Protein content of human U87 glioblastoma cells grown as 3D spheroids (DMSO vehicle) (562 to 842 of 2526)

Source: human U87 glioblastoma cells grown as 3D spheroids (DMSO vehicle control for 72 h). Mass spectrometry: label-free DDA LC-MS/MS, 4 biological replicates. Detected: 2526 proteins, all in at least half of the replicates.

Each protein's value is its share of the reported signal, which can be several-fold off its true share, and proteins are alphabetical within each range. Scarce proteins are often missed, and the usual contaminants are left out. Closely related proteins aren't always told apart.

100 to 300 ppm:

| symbol | protein |
| --- | --- |
| ABCE1 | ATP-binding cassette sub-family E member 1 |
| ABCF2 | ATP-binding cassette sub-family F member 2 |
| ABR | Active breakpoint cluster region-related protein |
| ACO1 | Cytoplasmic aconitate hydratase |
| ACTR1A | Alpha-centractin |
| ACTR3 | Actin-related protein 3 |
| AHCYL1 | S-adenosylhomocysteine hydrolase-like protein 1 |
| AIMP2 | Aminoacyl tRNA synthase complex-interacting multifunctional protein 2 |
| ALDH1A3 | Retinaldehyde dehydrogenase 3 |
| ALDH3A2 | Aldehyde dehydrogenase family 3 member A2 |
| AP1M1 | AP-1 complex subunit mu-1 |
| AP2S1 | AP-2 complex subunit sigma |
| AP3D1 | AP-3 complex subunit delta-1 |
| APEH | Acylamino-acid-releasing enzyme |
| APOBEC3C | DNA dC->dU-editing enzyme APOBEC-3C |
| ARFGEF1 | Brefeldin A-inhibited guanine nucleotide-exchange protein 1 |
| ARG1 | Arginase-1 |
| ARHGAP1 | Rho GTPase-activating protein 1 |
| ARHGEF1 | Rho guanine nucleotide exchange factor 1 |
| ARIH1 | E3 ubiquitin-protein ligase ARIH1 |
| ARMCX3 | Armadillo repeat-containing X-linked protein 3 |
| ASCC3 | Activating signal cointegrator 1 complex subunit 3 |
| ASS1 | Argininosuccinate synthase |
| ATL3 | Atlastin-3 |
| ATP2A2 | Sarcoplasmic/endoplasmic reticulum calcium ATPase 2 |
| ATP5F1C | ATP synthase F(1) complex subunit gamma, mitochondrial |
| ATP5MF | ATP synthase F(0) complex subunit f, mitochondrial |
| ATP5MJ | ATP synthase F(0) complex subunit j, mitochondrial |
| B2M | Beta-2-microglobulin |
| CA12 | Carbonic anhydrase 12 |
| CADPS | Calcium-dependent secretion activator 1 |
| CALD1 | Caldesmon |
| CAMK2D | Calcium/calmodulin-dependent protein kinase type II subunit delta |
| CAPG | Macrophage-capping protein |
| CAPNS1 | Calpain small subunit 1 |
| CAPRIN1 | Caprin-1 |
| CAPZA1 | F-actin-capping protein subunit alpha-1 |
| CAV1 | Caveolin-1 |
| CCAR2 | Cell cycle and apoptosis regulator protein 2 |
| CEPT1 | Choline/ethanolaminephosphotransferase 1 |
| CERS6 | Ceramide synthase 6 |
| CHD4 | Chromodomain-helicase-DNA-binding protein 4 |
| CMAS | N-acylneuraminate cytidylyltransferase |
| CMBL | Carboxymethylenebutenolidase homolog |
| CNOT2 | CCR4-NOT transcription complex subunit 2 |
| COL1A2 | Collagen alpha-2(I) chain |
| COPE | Coatomer subunit epsilon |
| COPZ1 | Coatomer subunit zeta-1 |
| CORO1B | Coronin-1B |
| COTL1 | Coactosin-like protein |
| COX7B | Cytochrome c oxidase subunit 7B, mitochondrial |
| CPNE3 | Copine-3 |
| CPS1 | Carbamoyl-phosphate synthase [ammonia], mitochondrial |
| CPSF6 | Cleavage and polyadenylation specificity factor subunit 6 |
| CRYBG1 | Beta/gamma crystallin domain-containing protein 1 |
| CSNK2A1 | Casein kinase II subunit alpha |
| CSNK2A2 | Casein kinase II subunit alpha' |
| CTSD | Cathepsin D |
| CUL1 | Cullin-1 |
| CYB5R1 | NADH-cytochrome b5 reductase 1 |
| CYC1 | Cytochrome c1, heme protein, mitochondrial |
| DDB2 | DNA damage-binding protein 2 |
| DDX18 | ATP-dependent RNA helicase DDX18 |
| DECR1 | 2,4-dienoyl-CoA reductase [(3E)-enoyl-CoA-producing], mitochondrial |
| DEK | Protein DEK |
| DENR | Density-regulated protein |
| DNAJA1 | DnaJ homolog subfamily A member 1 |
| DNAJC13 | DnaJ homolog subfamily C member 13 |
| DNAJC8 | DnaJ homolog subfamily C member 8 |
| DRG2 | Developmentally-regulated GTP-binding protein 2 |
| DSP | Desmoplakin |
| EBP | 3-beta-hydroxysteroid-Delta(8),Delta(7)-isomerase |
| EFTUD2 | 116 kDa U5 small nuclear ribonucleoprotein component |
| EIF2S3 | Eukaryotic translation initiation factor 2 subunit 3 |
| EIF3H | Eukaryotic translation initiation factor 3 subunit H |
| EIF3K | Eukaryotic translation initiation factor 3 subunit K |
| EIF4G1 | Eukaryotic translation initiation factor 4 gamma 1 |
| EIF5A | Eukaryotic translation initiation factor 5A-1 |
| ELOVL1 | Very long chain fatty acid elongase 1 |
| ELP3 | Elongator complex protein 3 |
| ENO2 | Gamma-enolase |
| ERGIC1 | Endoplasmic reticulum-Golgi intermediate compartment protein 1 |
| ERO1A | ERO1-like protein alpha |
| EXOC8 | Exocyst complex component 8 |
| FAF2 | FAS-associated factor 2 |
| FAM120A | Constitutive coactivator of PPAR-gamma-like protein 1 |
| FAM162A | Protein FAM162A |
| FEN1 | Flap endonuclease 1 |
| FERMT3 | Fermitin family homolog 3 |
| FHOD1 | FH1/FH2 domain-containing protein 1 |
| FTSJ3 | pre-rRNA 2'-O-ribose RNA methyltransferase FTSJ3 |
| FXR1 | RNA-binding protein FXR1 |
| GFM1 | Elongation factor G, mitochondrial |
| GFUS | GDP-L-fucose synthase |
| GGH | Gamma-glutamyl hydrolase |
| GLG1 | Golgi apparatus protein 1 |
| GLRX3 | Glutaredoxin-3 |
| GNA11 | Guanine nucleotide-binding protein subunit alpha-11 |
| GORASP2 | Golgi reassembly-stacking protein 2 |
| GOT1 | Aspartate aminotransferase, cytoplasmic |
| GSDME | Gasdermin-E |
| GSTO1 | Glutathione S-transferase omega-1 |
| GSTP1 | Glutathione S-transferase P |
| GTPBP4 | GTP-binding protein 4 |
| H1-3 | Histone H1.3 |
| H1-4 | Histone H1.4 |
| H2AC21 | Histone H2A type 2-B |
| H2AX | Histone H2AX |
| HARS2 | Histidine--tRNA ligase, mitochondrial |
| HEATR1 | HEAT repeat-containing protein 1 |
| HNRNPA1 | Heterogeneous nuclear ribonucleoprotein A1 |
| HNRNPA2B1 | Heterogeneous nuclear ribonucleoproteins A2/B1 |
| HNRNPK | Heterogeneous nuclear ribonucleoprotein K |
| HNRNPM | Heterogeneous nuclear ribonucleoprotein M |
| HP1BP3 | Heterochromatin protein 1-binding protein 3 |
| IDH3A | Isocitrate dehydrogenase [NAD] subunit alpha, mitochondrial |
| IFIT5 | Interferon-induced protein with tetratricopeptide repeats 5 |
| IL6 | Interleukin-6 |
| ILF2 | Interleukin enhancer-binding factor 2 |
| IMPA1 | Inositol monophosphatase 1 |
| IPO9 | Importin-9 |
| JAGN1 | Protein jagunal homolog 1 |
| KHDRBS1 | KH domain-containing, RNA-binding, signal transduction-associated protein 1 |
| KPNA1 | Importin subunit alpha-5 |
| KRT7 | Keratin, type II cytoskeletal 7 |
| LAMP1 | Lysosome-associated membrane glycoprotein 1 |
| LARS1 | Leucine--tRNA ligase, cytoplasmic |
| LARS2 | Leucine--tRNA ligase, mitochondrial |
| LGALS1 | Galectin-1 |
| LIMS1 | LIM and senescent cell antigen-like-containing domain protein 1 |
| LMBRD1 | Lysosomal cobalamin transport escort protein LMBD1 |
| LMF2 | Lipase maturation factor 2 |
| LSS | Lanosterol synthase |
| MACF1 | Microtubule-actin cross-linking factor 1, isoforms 1/2/3/4/5 |
| MATR3 | Matrin-3 |
| MOB1B | MOB kinase activator 1B |
| MRC2 | C-type mannose receptor 2 |
| MRPS9 | Small ribosomal subunit protein uS9m |
| MSH6 | DNA mismatch repair protein Msh6 |
| MTREX | Exosome RNA helicase MTR4 |
| MYLK | Myosin light chain kinase, smooth muscle |
| MYO18A | Unconventional myosin-XVIIIa |
| MYO1D | Unconventional myosin-Id |
| MYO1E | Unconventional myosin-Ie |
| MYO6 | Unconventional myosin-VI |
| NAA15 | N-alpha-acetyltransferase 15, NatA auxiliary subunit |
| NANS | N-acetylneuraminate-9-phosphate synthase |
| NAP1L1 | Nucleosome assembly protein 1-like 1 |
| NAT10 | RNA cytidine acetyltransferase |
| NEK9 | Serine/threonine-protein kinase Nek9 |
| NMT1 | Glycylpeptide N-tetradecanoyltransferase 1 |
| NOP58 | Nucleolar protein 58 |
| NPM1 | Nucleophosmin |
| NRP1 | Neuropilin-1 |
| NT5DC2 | 5'-nucleotidase domain-containing protein 2 |
| NUCB1 | Nucleobindin-1 |
| NUDC | Nuclear migration protein nudC |
| NUDT5 | ADP-sugar pyrophosphatase |
| OAT | Ornithine aminotransferase, mitochondrial |
| OGFR | Opioid growth factor receptor |
| OLA1 | Obg-like ATPase 1 |
| P4HA1 | Prolyl 4-hydroxylase subunit alpha-1 |
| PCBP1 | Poly(rC)-binding protein 1 |
| PDXK | Pyridoxal kinase |
| PES1 | Pescadillo homolog |
| PIGT | GPI-anchor transamidase component PIGT |
| PITPNB | Phosphatidylinositol transfer protein beta isoform |
| PLK1 | Serine/threonine-protein kinase PLK1 |
| PLS3 | Plastin-3 |
| PLTP | Phospholipid transfer protein |
| PML | Protein PML |
| PNPLA6 | Patatin-like phospholipase domain-containing protein 6 |
| POLR2B | DNA-directed RNA polymerase II subunit RPB2 |
| PPP2CA | Serine/threonine-protein phosphatase 2A catalytic subunit alpha isoform |
| PPP2R1A | Serine/threonine-protein phosphatase 2A 65 kDa regulatory subunit A alpha isoform |
| PRDX2 | Peroxiredoxin-2 |
| PREP | Prolyl endopeptidase |
| PREPL | Prolyl endopeptidase-like |
| PRKAA1 | 5'-AMP-activated protein kinase catalytic subunit alpha-1 |
| PRKAR1A | cAMP-dependent protein kinase type I-alpha regulatory subunit |
| PRKAR2A | cAMP-dependent protein kinase type II-alpha regulatory subunit |
| PRMT1 | Protein arginine N-methyltransferase 1 |
| PRPF40A | Pre-mRNA-processing factor 40 homolog A |
| PRPF6 | Pre-mRNA-processing factor 6 |
| PRXL2A | Peroxiredoxin-like 2A |
| PSAT1 | Phosphoserine aminotransferase |
| PSMB2 | Proteasome subunit beta type-2 |
| PSMB4 | Proteasome subunit beta type-4 |
| PSMD13 | 26S proteasome non-ATPase regulatory subunit 13 |
| PSMD5 | 26S proteasome non-ATPase regulatory subunit 5 |
| PSME3 | Proteasome activator complex subunit 3 |
| PTCD3 | Small ribosomal subunit protein mS39 |
| PTDSS1 | Phosphatidylserine synthase 1 |
| PTGES | Prostaglandin E synthase |
| PTPN1 | Tyrosine-protein phosphatase non-receptor type 1 |
| PYGB | Glycogen phosphorylase, brain form |
| RAB2A | Ras-related protein Rab-2A |
| RAB35 | Ras-related protein Rab-35 |
| RAB6C | Ras-related protein Rab-6C |
| RACK1 | Small ribosomal subunit protein RACK1 |
| RAP1B | Ras-related protein Rap-1b |
| RBM8A | RNA-binding protein 8A |
| RCC1 | Regulator of chromosome condensation |
| RHOA | Transforming protein RhoA |
| RNPEP | Aminopeptidase B |
| RO60 | RNA-binding protein RO60 |
| RPL37A | Large ribosomal subunit protein eL43 |
| RRAGC | Ras-related GTP-binding protein C |
| RRP1 | Ribosomal RNA processing protein 1 homolog A |
| RUVBL2 | RuvB-like 2 |
| S100A10 | Protein S100-A10 |
| SCAMP3 | Secretory carrier-associated membrane protein 3 |
| SCO1 | Protein SCO1 homolog, mitochondrial |
| SCRN1 | Secernin-1 |
| SEC23IP | SEC23-interacting protein |
| SEC24D | Protein transport protein Sec24D |
| SEC63 | Translocation protein SEC63 homolog |
| SEPTIN11 | Septin-11 |
| SEPTIN7 | Septin-7 |
| SERPINB6 | Serpin B6 |
| SH3PXD2B | SH3 and PX domain-containing protein 2B |
| SHMT2 | Serine hydroxymethyltransferase, mitochondrial |
| SLC12A6 | Solute carrier family 12 member 6 |
| SLC16A3 | Monocarboxylate transporter 4 |
| SLC27A1 | Long-chain fatty acid transport protein 1 |
| SLC2A3 | Solute carrier family 2, facilitated glucose transporter member 3 |
| SLC35B2 | Adenosine 3'-phospho 5'-phosphosulfate transporter 1 |
| SLC39A7 | Zinc transporter SLC39A7 |
| SLC67A1 | Solute carrier family 67 member A1 |
| SLFN5 | Schlafen family member 5 |
| SMARCA2 | SWI/SNF-related matrix-associated actin-dependent regulator of chromatin subfamily A member 2 |
| SREK1 | Splicing regulatory glutamine/lysine-rich protein 1 |
| SRRM2 | Serine/arginine repetitive matrix protein 2 |
| SSR4 | Translocon-associated protein subunit delta |
| SSRP1 | FACT complex subunit SSRP1 |
| STAT3 | Signal transducer and activator of transcription 3 |
| SUPV3L1 | ATP-dependent RNA helicase SUPV3L1, mitochondrial |
| TBCA | Tubulin-specific chaperone A |
| TBRG4 | FAST kinase domain-containing protein 4 |
| TCAF1 | TRPM8 channel-associated factor 1 |
| THOC2 | THO complex subunit 2 |
| THOP1 | Thimet oligopeptidase |
| TIPRL | TIP41-like protein |
| TMED3 | Transmembrane emp24 domain-containing protein 3 |
| TMED7 | Transmembrane emp24 domain-containing protein 7 |
| TMED9 | Transmembrane emp24 domain-containing protein 9 |
| TMEM245 | Transmembrane protein 245 |
| TMT1B | Thiol S-methyltransferase TMT1B |
| TMX1 | Thioredoxin-related transmembrane protein 1 |
| TMX3 | Protein disulfide-isomerase TMX3 |
| TPM3 | Tropomyosin alpha-3 chain |
| TSPO | Translocator protein |
| TUFM | Elongation factor Tu, mitochondrial |
| TXLNA | Alpha-taxilin |
| TXNRD1 | Thioredoxin reductase 1, cytoplasmic |
| U2AF2 | Splicing factor U2AF 65 kDa subunit |
| UBE3C | Ubiquitin-protein ligase E3C |
| UBR1 | E3 ubiquitin-protein ligase UBR1 |
| UFL1 | E3 UFM1-protein ligase 1 |
| UPP1 | Uridine phosphorylase 1 |
| USO1 | General vesicular transport factor p115 |
| USP14 | Ubiquitin carboxyl-terminal hydrolase 14 |
| USP39 | Ubiquitin carboxyl-terminal hydrolase 39 |
| USP7 | Ubiquitin carboxyl-terminal hydrolase 7 |
| UTP20 | Small subunit processome component 20 homolog |
| VAMP3 | Vesicle-associated membrane protein 3 |
| VAPA | Vesicle-associated membrane protein-associated protein A |
| VARS1 | Valine--tRNA ligase |
| VCP | Transitional endoplasmic reticulum ATPase |
| VDAC3 | Non-selective voltage-gated ion channel VDAC3 |
| VKORC1 | Vitamin K epoxide reductase complex subunit 1 |
| VPS26A | Vacuolar protein sorting-associated protein 26A |
| WARS1 | Tryptophan--tRNA ligase, cytoplasmic |
| WASHC5 | WASH complex subunit 5 |
| WDR1 | WD repeat-containing protein 1 |
| WDR11 | WD repeat-containing protein 11 |
| WDR12 | Ribosome biogenesis protein WDR12 |
| WDR3 | WD repeat-containing protein 3 |
| XPOT | Exportin-T |
| YTHDC1 | YTH domain-containing protein 1 |
| YWHAH | 14-3-3 protein eta |